dpy-27, Chromosome condensation protein dpy-27, Caenorhabditis elegans

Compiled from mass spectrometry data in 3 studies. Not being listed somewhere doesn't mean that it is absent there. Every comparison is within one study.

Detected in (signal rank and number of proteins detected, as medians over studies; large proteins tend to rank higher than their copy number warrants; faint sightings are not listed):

whole animal	no. 3800 of 6000 (1 study)

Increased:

insoluble protein aggregates from Caenorhabditis elegans | day 6 vs day 0, wild type | quantified only in wt D6 (n=3)
1-day-old adult Caenorhabditis elegans sek-1 mutant worms | cisplatin (300 ug/ml, 6 h) vs untreated, in sek-1 mutants | 1.3x (n=4)